# MAD2L1 (Mitotic arrest deficient 2 like 1), Sus scrofa

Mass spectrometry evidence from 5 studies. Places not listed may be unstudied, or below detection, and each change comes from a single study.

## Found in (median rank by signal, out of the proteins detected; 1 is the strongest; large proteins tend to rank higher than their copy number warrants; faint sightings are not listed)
  pancreatic ductal organoids | rank 2000 of 8300 (1 study)
  ileum | rank 1700 of 3300 (1 study)
  liver | rank 2400 of 5600 (1 study)
  pancreas | rank 3100 of 6000 (1 study)
  anterior pituitary cells | rank 3700 of 6400 (1 study)